## Norvaline supplementation of Escherichia coli with editing-deficient isoleucyl-tRNA synthetase and clpB deletion [1-247 of 495]

Escherichia coli lacking the disaggregase ClpB and carrying an editing-deficient isoleucyl-tRNA synthetase were grown with or without norvaline. Norvaline is a non-proteinogenic amino acid that the defective enzyme attaches to isoleucine tRNA, leading to its insertion into proteins. Norvaline can also perturb amino-acid metabolism directly.

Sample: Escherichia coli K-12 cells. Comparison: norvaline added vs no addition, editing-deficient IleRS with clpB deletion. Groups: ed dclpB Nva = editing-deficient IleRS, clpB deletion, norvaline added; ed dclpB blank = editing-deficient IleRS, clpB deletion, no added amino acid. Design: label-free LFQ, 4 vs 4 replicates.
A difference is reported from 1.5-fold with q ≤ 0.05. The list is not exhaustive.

Of 1915 proteins tested, 222 were higher and 273 lower in “ed dclpB Nva” than in “ed dclpB blank”.

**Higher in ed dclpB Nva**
- sdaC, Serine transporter SdaC [8.5×]
- eco, Ecotin [5.9×]
- fxsA, UPF0716 protein FxsA [5.5×]
- kbl, 2-amino-3-ketobutyrate coenzyme A ligase [4.9×]
- bioB, Biotin synthase [4.8×]
- bioF, 8-amino-7-oxononanoate synthase [4.4×]
- yjbJ, UPF0337 protein YjbJ [4.4×]
- gltP, Proton/glutamate-aspartate symporter [4.2×]
- lysU, Lysine--tRNA ligase, heat inducible [4.2×]
- mmuP, Probable S-methylmethionine permease [4.2×]
- oppF, Oligopeptide transport ATP-binding protein OppF [4×]
- sdaA, L-serine dehydratase 1 [4×]
- ybfA, Uncharacterized protein YbfA [4×]
- dadA, D-amino acid dehydrogenase [4×]
- metAS, Homoserine O-succinyltransferase [3.9×]
- metB, Cystathionine gamma-synthase [3.9×]
- oppC, Oligopeptide transport system permease protein OppC [3.9×]
- bioD1, ATP-dependent dethiobiotin synthetase BioD 1 [3.7×]
- mutM, Formamidopyrimidine-DNA glycosylase [3.7×]
- dnaK, Chaperone protein DnaK [3.7×]
- dnaJ, Chaperone protein DnaJ [3.7×]
- oppA, Periplasmic oligopeptide-binding protein OppA [3.6×]
- ybeD, UPF0250 protein YbeD [3.5×]
- htpG, Chaperone protein HtpG [3.5×]
- ybdL, Methionine aminotransferase [3.4×]
- oppB, Oligopeptide transport system permease protein OppB [3.4×]
- hslO, 33 kDa chaperonin [3.4×]
- hslV, ATP-dependent protease subunit HslV [3.3×]
- oppD, Oligopeptide transport ATP-binding protein OppD [3.3×]
- metI, D-methionine transport system permease protein MetI [3.3×]
- groES, Co-chaperonin GroES [3.3×]
- groEL, Chaperonin GroEL [3.2×]
- nrdD, Anaerobic ribonucleoside-triphosphate reductase [3.2×]
- tdh, L-threonine 3-dehydrogenase [3.2×]
- gntT, High-affinity gluconate transporter [3.1×]
- ymgG, UPF0757 protein YmgG [3.1×]
- ycjF, UPF0283 membrane protein YcjF [3.1×]
- hupB, DNA-binding protein HU-beta [3.1×]
- metL, Bifunctional aspartokinase/homoserine dehydrogenase 2 [3×]
- metN, Methionine import ATP-binding protein MetN [3×]
- ycjX, Ras-like GTPase YcjX [3×]
- yodD, Uncharacterized protein YodD [2.9×]
- hcxA, Hydroxycarboxylate dehydrogenase A [2.9×]
- sodC, Superoxide dismutase [Cu-Zn] [2.9×]
- dadX, Alanine racemase, catabolic [2.9×]
- ilvB, Acetolactate synthase isozyme 1 large subunit [2.9×]
- metK, S-adenosylmethionine synthase [2.8×]
- panZ, PanD regulatory factor [2.8×]
- ybgS, Uncharacterized protein YbgS [2.8×]
- cdd, Cytidine deaminase [2.8×]
- metC, Cystathionine beta-lyase MetC [2.8×]
- mmuM, Homocysteine S-methyltransferase [2.7×]
- yegP, UPF0339 protein YegP [2.7×]
- hslJ, Heat shock protein HslJ [2.7×]
- rbsD, D-ribose pyranase [2.7×]
- lon, Lon protease [2.6×]
- yqhD, NADPH-dependent aldehyde reductase YqhD [2.6×]
- slyB, Outer membrane lipoprotein SlyB [2.6×]
- cysA, Sulfate/thiosulfate import ATP-binding protein CysA [2.6×]
- cysH, Phosphoadenosine 5'-phosphosulfate reductase [2.6×]
- yhhA, Uncharacterized protein YhhA [2.6×]
- hslU, ATP-dependent protease ATPase subunit HslU [2.5×]
- gcvT, Aminomethyltransferase [2.5×]
- yciN, Protein YciN [2.5×]
- clpP, ATP-dependent Clp protease proteolytic subunit [2.5×]
- artQ, Arginine ABC transporter permease protein ArtQ [2.5×]
- pflA, Pyruvate formate-lyase 1-activating enzyme [2.5×]
- ldhA, D-lactate dehydrogenase [2.5×]
- hisB, Histidine biosynthesis bifunctional protein HisB [2.4×]
- csgG, Curli production assembly/transport component CsgG [2.4×]
- yaiA, Uncharacterized protein YaiA [2.4×]
- bioA, Adenosylmethionine-8-amino-7-oxononanoate aminotransferase [2.4×]
- hisG, ATP phosphoribosyltransferase [2.4×]
- ydeI, Uncharacterized protein YdeI [2.3×]
- artM, Arginine ABC transporter permease protein ArtM [2.3×]
- hisJ, Histidine-binding periplasmic protein [2.3×]
- rbsA, Ribose import ATP-binding protein RbsA [2.3×]
- cnoX, Chaperedoxin [2.2×]
- hisF, Imidazole glycerol phosphate synthase subunit HisF [2.2×]
- rlmE, Ribosomal RNA large subunit methyltransferase E [2.2×]
- artI, Putative ABC transporter arginine-binding protein 2 [2.2×]
- zntA, Zinc/cadmium/lead-transporting P-type ATPase [2.2×]
- dgcJ, Probable diguanylate cyclase DgcJ [2.2×]
- hisH, Imidazole glycerol phosphate synthase subunit HisH [2.2×]
- clpA, ATP-dependent Clp protease ATP-binding subunit ClpA [2.2×]
- metR, HTH-type transcriptional regulator MetR [2.2×]
- speD, S-adenosylmethionine decarboxylase proenzyme [2.2×]
- tgt, Queuine tRNA-ribosyltransferase [2.2×]
- rbsB, Ribose import binding protein RbsB [2.2×]
- dedA, Protein DedA [2.2×]
- ackA, Acetate kinase [2.2×]
- betB, Betaine aldehyde dehydrogenase [2.1×]
- metF, 5,10-methylenetetrahydrofolate reductase [2.1×]
- cysP, Thiosulfate-binding protein [2.1×]
- treC, Trehalose-6-phosphate hydrolase [2.1×]
- uspG, Universal stress protein UP12 [2.1×]
- hisA, 1-(5-phosphoribosyl)-5-[(5-phosphoribosylamino)methylideneamino] imidazole-4-carboxamide isomerase [2.1×]
- tcyP, L-cystine transporter TcyP [2.1×]
- alsB, D-allose-binding periplasmic protein [2.1×]
- aceB, Malate synthase A [2.1×]
- lapA, Lipopolysaccharide assembly protein A [2.1×]
- gcvP, Glycine dehydrogenase (decarboxylating) [2.1×]
- osmY, Osmotically-inducible protein Y [2.1×]
- deoA, Thymidine phosphorylase [2.1×]
- ihfB, Integration host factor subunit beta [2.1×]
- hisC, Histidinol-phosphate aminotransferase [2.1×]
- glpD, Aerobic glycerol-3-phosphate dehydrogenase [2.1×]
- asnA, Aspartate--ammonia ligase [2×]
- yrfG, GMP/IMP nucleotidase YrfG [2×]
- rpoS, RNA polymerase sigma factor RpoS [2×]
- hmp, Flavohemoprotein [2×]
- sra, Stationary-phase-induced ribosome-associated protein [2×]
- ybhB, UPF0098 protein YbhB [2×]
- moaE, Molybdopterin synthase catalytic subunit [2×]
- lipA, Lipoyl synthase [2×]
- metQ, D-methionine-binding lipoprotein MetQ [2×]
- grpE, Protein GrpE [1.9×]
- tcyJ, L-cystine-binding protein TcyJ [1.9×]
- mgtA, Magnesium-transporting ATPase, P-type 1 [1.9×]
- fadE, Acyl-coenzyme A dehydrogenase [1.9×]

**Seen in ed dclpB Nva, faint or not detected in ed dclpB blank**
- ilvN, Acetolactate synthase isozyme 1 small subunit [4/4 replicates]

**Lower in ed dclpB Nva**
- ybiX, PKHD-type hydroxylase YbiX [7.5×]
- livJ, Leu/Ile/Val-binding protein [7×]
- hdeD, Protein HdeD [6.5×]
- ydcI, Uncharacterized HTH-type transcriptional regulator YdcI [6.4×]
- entC, Isochorismate synthase EntC [6.3×]
- cusA, Cation efflux system protein CusA [6.2×]
- fiu, Catecholate siderophore receptor Fiu [5.8×]
- mdtE, Multidrug resistance protein MdtE [5.6×]
- mdtF, Multidrug resistance protein MdtF [5.2×]
- entB, Enterobactin synthase component B [5×]
- aroF, Phospho-2-dehydro-3-deoxyheptonate aldolase, Tyr-sensitive [4.9×]
- rimO, Ribosomal protein uS12 methylthiotransferase RimO [4.9×]
- rlhA, 23S rRNA 5-hydroxycytidine C2501 synthase [4.9×]
- ilvH, Acetolactate synthase isozyme 3 small subunit [4.8×]
- gatZ, D-tagatose-1,6-bisphosphate aldolase subunit GatZ [4.7×]
- puuC, NADP/NAD-dependent aldehyde dehydrogenase PuuC [4.6×]
- ilvI, Acetolactate synthase isozyme 3 large subunit [3.8×]
- livG, High-affinity branched-chain amino acid transport ATP-binding protein LivG [3.7×]
- entE, Enterobactin synthase component E [3.6×]
- gadB, Glutamate decarboxylase beta [3.6×]
- puuB, Gamma-glutamylputrescine oxidoreductase [3.6×]
- lysP, Lysine-specific permease LysP [3.6×]
- efeB, Deferrochelatase [3.6×]
- rstA, Transcriptional regulatory protein RstA [3.5×]
- slp, Outer membrane protein Slp [3.5×]
- fepA, Ferrienterobactin receptor [3.4×]
- entF, Enterobactin synthase component F [3.4×]
- plaP, Low-affinity putrescine importer PlaP [3.4×]
- aas, Bifunctional protein Aas [3.3×]
- apaG, Protein ApaG [3.3×]
- malM, Maltose operon periplasmic protein [3.3×]
- entA, 2,3-dihydro-2,3-dihydroxybenzoate dehydrogenase [3.3×]
- hdeB, Acid stress chaperone HdeB [3.2×]
- cirA, Colicin I receptor [3.2×]
- dapB, 4-hydroxy-tetrahydrodipicolinate reductase [3.2×]
- lysC, Lysine-sensitive aspartokinase 3 [3.1×]
- gltD, Glutamate synthase [NADPH] small chain [3.1×]
- aldA, Lactaldehyde dehydrogenase [3.1×]
- gadC, Glutamate/gamma-aminobutyrate antiporter [3×]
- livK, Leucine-specific-binding protein [3×]
- evgS, Sensor protein EvgS [2.9×]
- gadA, Glutamate decarboxylase alpha [2.9×]
- gdhA, NADP-specific glutamate dehydrogenase [2.9×]
- codB, Cytosine permease [2.9×]
- glf, UDP-galactopyranose mutase [2.9×]
- fimC, Chaperone protein FimC [2.9×]
- rfbC, dTDP-4-dehydrorhamnose 3,5-epimerase [2.9×]
- livF, High-affinity branched-chain amino acid transport ATP-binding protein LivF [2.9×]
- gltB, Glutamate synthase [NADPH] large chain [2.8×]
- waaJ, Lipopolysaccharide 1,2-glucosyltransferase [2.8×]
- lamB, Maltoporin [2.7×]
- evgA, DNA-binding transcriptional activator EvgA [2.7×]
- pntA, NAD(P) transhydrogenase subunit alpha [2.7×]
- gatD, Galactitol 1-phosphate 5-dehydrogenase [2.7×]
- cusB, Cation efflux system protein CusB [2.7×]
- ybjX, Uncharacterized protein YbjX [2.7×]
- cusC, Cation efflux system protein CusC [2.6×]
- stpA, DNA-binding protein StpA [2.6×]
- avtA, Valine--pyruvate aminotransferase [2.6×]
- glgP, Glycogen phosphorylase [2.6×]
- yebV, Uncharacterized protein YebV [2.6×]
- rclA, Probable pyridine nucleotide-disulfide oxidoreductase RclA [2.6×]
- bioD2, ATP-dependent dethiobiotin synthetase BioD 2 [2.6×]
- alaA, Glutamate-pyruvate aminotransferase AlaA [2.5×]
- treF, Cytoplasmic trehalase [2.5×]
- dcm, DNA-cytosine methyltransferase [2.5×]
- rbbA, Ribosome-associated ATPase [2.5×]
- trhO, tRNA uridine(34) hydroxylase [2.5×]
- puuE, 4-aminobutyrate aminotransferase PuuE [2.5×]
- fepC, Ferric enterobactin transport ATP-binding protein FepC [2.4×]
- yajD, Putative HNH nuclease YajD [2.4×]
- glgC, Glucose-1-phosphate adenylyltransferase [2.4×]
- malT, HTH-type transcriptional regulator MalT [2.4×]
- mrr, Type IV methyl-directed restriction enzyme EcoKMrr [2.4×]
- ggt, Glutathione hydrolase proenzyme [2.4×]
- katE, Catalase HPII [2.4×]
- patD, Gamma-aminobutyraldehyde dehydrogenase [2.4×]
- mdoB, Phosphoglycerol transferase I [2.4×]
- malK, Maltose/maltodextrin import ATP-binding protein MalK [2.3×]
- epd, D-erythrose-4-phosphate dehydrogenase [2.3×]
- proV, Glycine betaine/proline betaine transport system ATP-binding protein ProV [2.3×]
- tag, DNA-3-methyladenine glycosylase 1 [2.3×]
- wecC, UDP-N-acetyl-D-mannosamine dehydrogenase [2.3×]
- pntB, NAD(P) transhydrogenase subunit beta [2.3×]
- potG, Putrescine transport ATP-binding protein PotG [2.3×]
- pyrD, Dihydroorotate dehydrogenase (quinone) [2.3×]
- yibF, Uncharacterized GST-like protein YibF [2.2×]
- sucD, Succinate--CoA ligase [ADP-forming] subunit alpha [2.2×]
- acnB, Aconitate hydratase B [2.2×]
- yjhU, Uncharacterized transcriptional regulator YjhU [2.2×]
- gsk, Guanosine-inosine kinase [2.2×]
- speC, Constitutive ornithine decarboxylase [2.2×]
- trmD, tRNA (guanine-N(1)-)-methyltransferase [2.2×]
- yeiP, Elongation factor P-like protein [2.2×]
- yfdH, Prophage bactoprenol glucosyl transferase homolog [2.2×]
- yciW, Uncharacterized protein YciW [2.2×]
- dnaB, Replicative DNA helicase DnaB [2.2×]
- fadR, Fatty acid metabolism regulator protein [2.2×]
- cfa, Cyclopropane-fatty-acyl-phospholipid synthase [2.2×]
- gatA, PTS system galactitol-specific EIIA component [2.2×]
- ubiT, Ubiquinone biosynthesis accessory factor UbiT [2.2×]
- ucpA, Oxidoreductase UcpA [2.1×]
- exoX, Exodeoxyribonuclease 10 [2.1×]
- grcA, Autonomous glycyl radical cofactor [2.1×]
- feoB, Fe(2+) transporter FeoB [2.1×]
- hsdS, Type I restriction enzyme EcoKI specificity subunit [2.1×]
- ggaR, HTH-type transcriptional regulator GgaR [2.1×]
- mprA, Transcriptional repressor MprA [2.1×]
- glgX, Glycogen debranching enzyme [2.1×]
- leuC, 3-isopropylmalate dehydratase large subunit [2.1×]
- ybiU, Uncharacterized protein YbiU [2.1×]
- sucC, Succinate--CoA ligase [ADP-forming] subunit beta [2.1×]
- gatY, D-tagatose-1,6-bisphosphate aldolase subunit GatY [2×]
- gcd, Quinoprotein glucose dehydrogenase [2×]
- rfbB, dTDP-glucose 4,6-dehydratase 1 [2×]
- digH, Glycosyl hydrolase DigH [2×]
- miaB, tRNA-2-methylthio-N(6)-dimethylallyladenosine synthase [2×]
- uidR, HTH-type transcriptional regulator UidR [2×]
- rfbA, Glucose-1-phosphate thymidylyltransferase 1 [2×]
- ppx, Exopolyphosphatase [2×]

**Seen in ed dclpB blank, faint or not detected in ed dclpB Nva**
- lpxD, UDP-3-O-(3-hydroxymyristoyl)glucosamine N-acyltransferase [4/4 replicates]
- secE, Protein translocase subunit SecE [4/4 replicates]
- adeP, Adenine permease AdeP [4/4 replicates]
- nirB, Nitrite reductase (NADH) large subunit [4/4 replicates]
- topB, DNA topoisomerase 3 [4/4 replicates]
- fes, Iron(III) enterobactin esterase [4/4 replicates]

Besides chaperones (DnaK, DnaJ, HtpG, HslO), norvaline raises the oligopeptide transporter OppABCDF, methionine biosynthesis enzymes (MetA, MetB), serine uptake and degradation (SdaC, SdaA) and biotin synthesis (BioB, BioF, BioD1). The acetolactate synthase III subunits IlvH and IlvI and the branched-chain amino acid transporter components LivJ and LivG are lower. These changes point to disturbed branched-chain amino acid regulation.